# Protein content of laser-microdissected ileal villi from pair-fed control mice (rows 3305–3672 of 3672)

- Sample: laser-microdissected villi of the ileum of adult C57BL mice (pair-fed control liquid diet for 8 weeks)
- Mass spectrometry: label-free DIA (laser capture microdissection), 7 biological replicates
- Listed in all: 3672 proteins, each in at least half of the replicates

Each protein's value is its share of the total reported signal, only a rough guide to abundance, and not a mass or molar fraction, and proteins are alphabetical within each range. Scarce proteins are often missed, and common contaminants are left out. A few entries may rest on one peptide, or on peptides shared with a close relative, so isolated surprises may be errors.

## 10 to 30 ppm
gene	description
Abcc1	Multidrug resistance-associated protein 1
Abhd17c	Alpha/beta hydrolase domain-containing protein 17C
Acox3	Peroxisomal acyl-coenzyme A oxidase 3
Adck1	AarF domain-containing protein kinase 1
Akap8	A-kinase anchor protein 8
Alox15	Polyunsaturated fatty acid lipoxygenase ALOX15
Anapc1	Anaphase-promoting complex subunit 1
Ankzf1	tRNA endonuclease ANKZF1
Ano9	Anoctamin-9
Arfrp1	ADP-ribosylation factor-related protein 1
Arhgap27	Rho GTPase-activating protein 27
Arhgap42	Rho GTPase-activating protein 42
Arhgef10l	Rho guanine nucleotide exchange factor 10-like protein
Arl15	ADP-ribosylation factor-like protein 15
Arvcf	Splicing regulator ARVCF
Ascc1	Activating signal cointegrator 1 complex subunit 1
Atp6ap1	V-type proton ATPase subunit S1
Atp6v1a	V-type proton ATPase catalytic subunit A
Atp6v1f	V-type proton ATPase subunit F
B4gat1	Beta-1,4-glucuronyltransferase 1
Bag2	BAG family molecular chaperone regulator 2
Bag3	BAG family molecular chaperone regulator 3
Bag4	BAG family molecular chaperone regulator 4
Basp1	Brain acid soluble protein 1
Bcam	Basal cell adhesion molecule
Bcas1	Breast carcinoma-amplified sequence 1 homolog
Bend7	BEN domain-containing protein 7
Brd1	Bromodomain-containing protein 1
Bst1	ADP-ribosyl cyclase/cyclic ADP-ribose hydrolase 2
Ca9	Carbonic anhydrase 9
Cav2	Caveolin-2
Ccdc22	Coiled-coil domain-containing protein 22
Cd163	Scavenger receptor cysteine-rich type 1 protein M130
Cdc16	Cell division cycle protein 16 homolog
Cdc73	Parafibromin
Cemip2	Cell surface hyaluronidase
Cnot11	CCR4-NOT transcription complex subunit 11
Coasy	Bifunctional coenzyme A synthase
Cops3	COP9 signalosome complex subunit 3
Cpsf1	Cleavage and polyadenylation specificity factor subunit 1
Ctcf	Transcriptional repressor CTCF
Ctsb	Cathepsin B
Cx3cl1	Fractalkine
Dab1	Disabled homolog 1
Ddx24	ATP-dependent RNA helicase DDX24
Ddx56	Probable ATP-dependent RNA helicase DDX56
Diaph2	Protein diaphanous homolog 2
Dmap1	DNA methyltransferase 1-associated protein 1
Dock11	Dedicator of cytokinesis protein 11
Dpysl3	Dihydropyrimidinase-related protein 3
Dynlrb1	Dynein light chain roadblock-type 1
Ebag9	Receptor-binding cancer antigen expressed on SiSo cells
Enpp3	Ectonucleotide pyrophosphatase/phosphodiesterase family member 3
Epha2	Ephrin type-A receptor 2
Ephb2	Ephrin type-B receptor 2
Erlec1	Endoplasmic reticulum lectin 1
Exoc6	Exocyst complex component 6
Fabp4	Fatty acid-binding protein, adipocyte
Fadd	FAS-associated death domain protein
Fam83e	Protein FAM83E
Fbxw11	F-box/WD repeat-containing protein 11
Fmnl1	Formin-like protein 1
Frg1	Protein FRG1
Fuom	Fucose mutarotase
Gca	Grancalcin
Gclc	Glutamate--cysteine ligase catalytic subunit
Gmeb2	Glucocorticoid modulatory element-binding protein 2
Gnl2	Nucleolar GTP-binding protein 2
Gtf3c2	General transcription factor 3C polypeptide 2
Hdac4	Histone deacetylase 4
Hira	Protein HIRA
Ifi211/Ifi205a	Interferon-activable protein 211
Igf2bp2	Insulin-like growth factor 2 mRNA-binding protein 2
Irf2bpl	Probable E3 ubiquitin-protein ligase IRF2BPL
Isca2	Iron-sulfur cluster assembly 2 homolog, mitochondrial
Isg20l2	Interferon-stimulated 20 kDa exonuclease-like 2
Itih3	Inter-alpha-trypsin inhibitor heavy chain H3
Kpna6	Importin subunit alpha-7
L2hgdh	L-2-hydroxyglutarate dehydrogenase, mitochondrial
Lama2	Laminin subunit alpha-2
Lgr4	Leucine-rich repeat-containing G-protein coupled receptor 4
Lig3	DNA ligase 3
Limd1	LIM domain-containing protein 1
Ltn1	E3 ubiquitin-protein ligase listerin
Mapkapk2/Mapkapk3/Prkx/…	MAP kinase-activated protein kinase 2
Marveld2	MARVEL domain-containing protein 2
Mavs	Mitochondrial antiviral-signaling protein
Mcm6	DNA replication licensing factor MCM6
Med17	Mediator of RNA polymerase II transcription subunit 17
Mettl16	RNA N(6)-adenosine-methyltransferase METTL16
Mfsd10	Major facilitator superfamily domain-containing protein 10
Mink1	Misshapen-like kinase 1
Mrpl14	Large ribosomal subunit protein uL14m
Mrps34	Small ribosomal subunit protein mS34
Mtif2	Translation initiation factor IF-2, mitochondrial
Myzap	Myocardial zonula adherens protein
Ndel1	Nuclear distribution protein nudE-like 1
Ndufa2	NADH dehydrogenase [ubiquinone] 1 alpha subcomplex subunit 2
Ndufs5	NADH dehydrogenase [ubiquinone] iron-sulfur protein 5
Necap2	Adaptin ear-binding coat-associated protein 2
Nek9	Serine/threonine-protein kinase Nek9
Nemp1	Nuclear envelope integral membrane protein 1
Nfu1	NFU1 iron-sulfur cluster scaffold homolog, mitochondrial
Nol10	Nucleolar protein 10
Nol9	Polynucleotide 5'-hydroxyl-kinase NOL9
Nup188	Nucleoporin NUP188
Nvl	Nuclear valosin-containing protein-like
Oas3	2'-5'-oligoadenylate synthase 3
Osbpl3	Oxysterol-binding protein-related protein 3
Oxct1	Succinyl-CoA:3-ketoacid coenzyme A transferase 1, mitochondrial
Parl	Presenilin-associated rhomboid-like protein, mitochondrial
Pdcd4	Programmed cell death protein 4
Pde2a	cGMP-dependent 3',5'-cyclic phosphodiesterase
Pde4a/Pde4d	3',5'-cyclic-AMP phosphodiesterase 4A
Pde5a	cGMP-specific 3',5'-cyclic phosphodiesterase
Pdgfrb	Platelet-derived growth factor receptor beta
Pex13	Peroxisomal membrane protein PEX13
Pfdn2	Prefoldin subunit 2
Phc3	Polyhomeotic-like protein 3
Pign	GPI ethanolamine phosphate transferase 1
Pip4k2a	Phosphatidylinositol 5-phosphate 4-kinase type-2 alpha
Plekha1	Pleckstrin homology domain-containing family A member 1
Polr2j	DNA-directed RNA polymerase II subunit RPB11
Ppip5k2	Inositol hexakisphosphate and diphosphoinositol-pentakisphosphate kinase 2
Ppp1r10	Serine/threonine-protein phosphatase 1 regulatory subunit 10
Prkaca	cAMP-dependent protein kinase catalytic subunit alpha
Prpf31	U4/U6 small nuclear ribonucleoprotein Prp31
Prune1	Exopolyphosphatase PRUNE1
Ptgr3	Prostaglandin reductase-3
Ptpn9	Tyrosine-protein phosphatase non-receptor type 9
Ptprj	Receptor-type tyrosine-protein phosphatase eta
Rabl6	Rab-like protein 6
Ralbp1	RalA-binding protein 1
Ralgapb	Ral GTPase-activating protein subunit beta
Rbbp5	Retinoblastoma-binding protein 5
Rbm12b2/Rbm12b1	RNA-binding protein 12B-B
Rcor1	REST corepressor 1
Rell1	RELT-like protein 1
Rep15	Rab15 effector protein
Rfc1	Replication factor C subunit 1
Rint1	RAD50-interacting protein 1
Rmnd1	Required for meiotic nuclear division protein 1 homolog
Rpl7l1	Large ribosomal subunit protein uL30-like 1
Rragd	Ras-related GTP-binding protein D
Rwdd1	RWD domain-containing protein 1
Samd9l	Sterile alpha motif domain-containing protein 9-like
Sarnp	SAP domain-containing ribonucleoprotein
Sdcbp	Syntenin-1
Sdf4	45 kDa calcium-binding protein
Sdhc	Succinate dehydrogenase cytochrome b560 subunit, mitochondrial
Sec13	Protein SEC13 homolog
Serpine2	Glia-derived nexin
Sestd1	SEC14 domain and spectrin repeat-containing protein 1
Shmt1	Serine hydroxymethyltransferase, cytosolic
Sipa1l3	Signal-induced proliferation-associated 1-like protein 3
Slc35e1	Solute carrier family 35 member E1
Slc43a2	Large neutral amino acids transporter small subunit 4
Slc44a3	Choline transporter-like protein 3
Slc4a10	Sodium-driven chloride bicarbonate exchanger
Snx14	Sorting nexin-14
Sowahc	Ankyrin repeat domain-containing protein SOWAHC
Srbd1	S1 RNA-binding domain-containing protein 1
Stx6	Syntaxin-6
Stxbp5	Syntaxin-binding protein 5
Suds3	Sin3 histone deacetylase corepressor complex component SDS3
Sugt1	Protein SGT1 homolog
Syne1	Nesprin-1
Taf6	Transcription initiation factor TFIID subunit 6
Tbl3	Transducin beta-like protein 3
Tcf25	Ribosome quality control complex subunit TCF25
Themis3	Protein THEMIS3
Tmem245	Transmembrane protein 245
Tom1l2	TOM1-like protein 2
Tomm34	Mitochondrial import receptor subunit TOM34
Trappc1	Trafficking protein particle complex subunit 1
Trex1	Three-prime repair exonuclease 1
Trim33	E3 ubiquitin-protein ligase TRIM33
Trmt2a	tRNA (uracil-5-)-methyltransferase homolog A
Tsc1	Hamartin
Ttc19	Tetratricopeptide repeat protein 19, mitochondrial
Txnip	Thioredoxin-interacting protein
Ugt1a6	UDP-glucuronosyltransferase 1A6
Upf2	Regulator of nonsense transcripts 2
Usp19	Ubiquitin carboxyl-terminal hydrolase 19
Usp3	Ubiquitin carboxyl-terminal hydrolase 3
Uxs1	UDP-glucuronic acid decarboxylase 1
Vcam1	Vascular cell adhesion protein 1
Vps37c	Vacuolar protein sorting-associated protein 37C
Vps41	Vacuolar protein sorting-associated protein 41 homolog
Vps50	Syndetin
Washc4	WASH complex subunit 4
Yif1b	Protein YIF1B
Znf512	Zinc finger protein 512

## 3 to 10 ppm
gene	description
Abat	4-aminobutyrate aminotransferase, mitochondrial
Acot10/Acot9	Acyl-coenzyme A thioesterase 10, mitochondrial
Adk	Adenosine kinase
Adrm1	Proteasomal ubiquitin receptor ADRM1
Ago2	Protein argonaute-2
Agps	Alkyldihydroxyacetonephosphate synthase, peroxisomal
Akt1s1	Proline-rich AKT1 substrate 1
Alg3	Dol-P-Man:Man(5)GlcNAc(2)-PP-Dol alpha-1,3-mannosyltransferase
Armc6	Armadillo repeat-containing protein 6
Asns	Asparagine synthetase [glutamine-hydrolyzing]
Atm	Serine-protein kinase ATM
Atp6v1e1	V-type proton ATPase subunit E 1
Atxn1	Ataxin-1
Bub3	Mitotic checkpoint protein BUB3
Cc2d1a	Coiled-coil and C2 domain-containing protein 1A
Cdh11	Cadherin-11
Cert1	Ceramide transfer protein
Cggbp1	CGG triplet repeat-binding protein 1
Chd8	Chromodomain-helicase-DNA-binding protein 8
Chmp7	Charged multivesicular body protein 7
Cobll1	Cordon-bleu protein-like 1
Cops6	COP9 signalosome complex subunit 6
Ctdsp1	Carboxy-terminal domain RNA polymerase II polypeptide A small phosphatase 1
Ctps1	CTP synthase 1
Ctps2	CTP synthase 2
Cul4a	Cullin-4A
Cyfip2	Cytoplasmic FMR1-interacting protein 2
Dcaf7	DDB1- and CUL4-associated factor 7
Dgcr8	Microprocessor complex subunit DGCR8
Dmxl1	DmX-like protein 1
Dpy19l1	Protein C-mannosyl-transferase DPY19L1
Drg1	Developmentally-regulated GTP-binding protein 1
Eif1a/Eif1ax	Eukaryotic translation initiation factor 1A
Eif2ak2	Interferon-induced, double-stranded RNA-activated protein kinase
Elovl6	Very long chain fatty acid elongase 6
Elp3	Elongator complex protein 3
Entpd2	Ectonucleoside triphosphate diphosphohydrolase 2
Exosc6	Exosome complex component MTR3
F3	Tissue factor
Fam83g	Protein FAM83G
Fibp	Acidic fibroblast growth factor intracellular-binding protein
Fmnl2/Fmnl3	Formin-like protein 2
Fnbp4	Formin-binding protein 4
Fuca1	Tissue alpha-L-fucosidase
Fundc1	FUN14 domain-containing protein 1
Fxr2	RNA-binding protein FXR2
Galnt5	Polypeptide N-acetylgalactosaminyltransferase 5
Gatad1	GATA zinc finger domain-containing protein 1
Gcnt1	Beta-1,3-galactosyl-O-glycosyl-glycoprotein beta-1,6-N-acetylglucosaminyltransferase
Gpam	Glycerol-3-phosphate acyltransferase 1, mitochondrial
Gpr39	G-protein coupled receptor 39
H3-5/H3-3a	Histone H3.3C
Hdac2	Histone deacetylase 2
Hdhd3	Haloacid dehalogenase-like hydrolase domain-containing protein 3
Heatr5a	HEAT repeat-containing protein 5A
Hmgb2	High mobility group protein B2
Hmgcs1	Hydroxymethylglutaryl-CoA synthase, cytoplasmic
Hsdl2	Hydroxysteroid dehydrogenase-like protein 2
Hspbp1	Hsp70-binding protein 1
Ikbke	Inhibitor of nuclear factor kappa-B kinase subunit epsilon
Ikbkg	NF-kappa-B essential modulator
Ints11	Integrator complex subunit 11
Ints4	Integrator complex subunit 4
Ints5	Integrator complex subunit 5
Ints6	Integrator complex subunit 6
Ipo11	Importin-11
Ipo4	Importin-4
Itga11	Integrin alpha-11
Jagn1	Protein jagunal homolog 1
Jam3	Junctional adhesion molecule C
Kalrn	Kalirin
Kif4	Chromosome-associated kinesin KIF4
Lancl2	LanC-like protein 2
Leng9	Leukocyte receptor cluster member 9
Lmf1	Lipase maturation factor 1
Lsm2	U6 snRNA-associated Sm-like protein LSm2
Man2c1	Alpha-mannosidase 2C1
Marcksl1	MARCKS-related protein
Mctp2	Multiple C2 and transmembrane domain-containing protein 2
Med14	Mediator of RNA polymerase II transcription subunit 14
Med15	Mediator of RNA polymerase II transcription subunit 15
Med24	Mediator of RNA polymerase II transcription subunit 24
Mertk	Tyrosine-protein kinase Mer
Mgat5	Alpha-1,6-mannosylglycoprotein 6-beta-N-acetylglucosaminyltransferase A
Mrgbp	MRG/MORF4L-binding protein
Mrpl38	Large ribosomal subunit protein mL38
Mrpl40	Large ribosomal subunit protein mL40
Mrpl41	Large ribosomal subunit protein mL41
Mrpl47	Large ribosomal subunit protein uL29m
Mrpl50	Large ribosomal subunit protein mL50
Mrps23	Small ribosomal subunit protein mS23
mt-Nd3	NADH-ubiquinone oxidoreductase chain 3
Mta3	Metastasis-associated protein MTA3
Mxra7	Matrix-remodeling-associated protein 7
Myo1f	Unconventional myosin-If
Ndufs7	NADH dehydrogenase [ubiquinone] iron-sulfur protein 7, mitochondrial
Noc3l	Nucleolar complex protein 3 homolog
Nop9	Nucleolar protein 9
Nudcd1	NudC domain-containing protein 1
Oasl2	2'-5'-oligoadenylate synthase-like protein 2
Oplah	5-oxoprolinase
Osbpl2	Oxysterol-binding protein-related protein 2
P01636	Ig kappa chain V-V region MOPC 149
Pals2	Protein PALS2
Pcm1	Pericentriolar material 1 protein
Pcyox1l	Prenylcysteine oxidase 1-like
Pdhx	Pyruvate dehydrogenase protein X component, mitochondrial
Pdk3	[Pyruvate dehydrogenase (acetyl-transferring)] kinase isozyme 3, mitochondrial
Pgs1	CDP-diacylglycerol--glycerol-3-phosphate 3-phosphatidyltransferase, mitochondrial
Pik3c3	Phosphatidylinositol 3-kinase catalytic subunit type 3
Plekhg6	Pleckstrin homology domain-containing family G member 6
Polr1c	DNA-directed RNA polymerases I and III subunit RPAC1
Ppp1r21	Protein phosphatase 1 regulatory subunit 21
Prkcz	Protein kinase C zeta type
Prkg2	cGMP-dependent protein kinase 2
Prom1	Prominin-1
Pten	Phosphatidylinositol 3,4,5-trisphosphate 3-phosphatase and dual-specificity protein phosphatase PTEN
Ptma	Prothymosin alpha
Ptx3	Pentraxin-related protein PTX3
Pxdn	Peroxidasin homolog
Q9CPS8	Small membrane A-kinase anchor protein
Q9CYS6	Uncharacterized protein C2orf72 homolog
Rabep2	Rab GTPase-binding effector protein 2
Rbm42	RNA-binding protein 42
Rfx1	MHC class II regulatory factor RFX1
Rif1	Telomere-associated protein RIF1
Rnf170	E3 ubiquitin-protein ligase RNF170
Rraga	Ras-related GTP-binding protein A
Rragb	Ras-related GTP-binding protein B
Rrp15	RRP15-like protein
Rsl24d1	Probable ribosome biogenesis protein RLP24
Rtf2	Replication termination factor 2
Rundc1	RUN domain-containing protein 1
Satb1/Satb2	DNA-binding protein SATB1
Scyl3	Protein-associating with the carboxyl-terminal domain of ezrin
Sde2	Splicing regulator SDE2
Senp3	Sentrin-specific protease 3
Sh3bp1	SH3 domain-binding protein 1
Sirt7	NAD-dependent protein deacetylase sirtuin-7
Slc1a4	Neutral amino acid transporter A
Slc22a4	Solute carrier family 22 member 4
Slc25a32	Solute carrier family 25 member 32
Slc27a1	Long-chain fatty acid transport protein 1
Slc39a7	Zinc transporter SLC39A7
Slc9a2	Sodium/hydrogen exchanger 2
Sorl1	Sortilin-related receptor
Srpk1	SRSF protein kinase 1
Stk10	Serine/threonine-protein kinase 10
Stum	Protein stum homolog
Suclg1	Succinate--CoA ligase [ADP/GDP-forming] subunit alpha, mitochondrial
Taf1	Transcription initiation factor TFIID subunit 1
Tax1bp3	Tax1-binding protein 3
Tinagl1	Tubulointerstitial nephritis antigen-like
Tmem209	Transmembrane protein 209
Tmem230	Transmembrane protein 230
Trappc9	Trafficking protein particle complex subunit 9
Trim65	E3 ubiquitin-protein ligase TRIM65
Unc93b1	Protein unc-93 homolog B1
Urgcp	Up-regulator of cell proliferation
Usp43	Ubiquitin carboxyl-terminal hydrolase 43
Utp14a	U3 small nucleolar RNA-associated protein 14 homolog A
Virma	Protein virilizer homolog
Vps54	Vacuolar protein sorting-associated protein 54
Wdr11	WD repeat-containing protein 11
Wdr77	Methylosome protein WDR77
Zc3h4	Zinc finger CCCH domain-containing protein 4

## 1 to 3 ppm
gene	protein
Arhgap21	Rho GTPase-activating protein 21
Atxn10	Ataxin-10
Ctu2	Cytoplasmic tRNA 2-thiolation protein 2
Dicer1	Endoribonuclease Dicer
H1-2	Histone H1.2
Ints14	Integrator complex subunit 14
Lpar1	Lysophosphatidic acid receptor 1
Parg	Poly(ADP-ribose) glycohydrolase
Trappc6a	Trafficking protein particle complex subunit 6A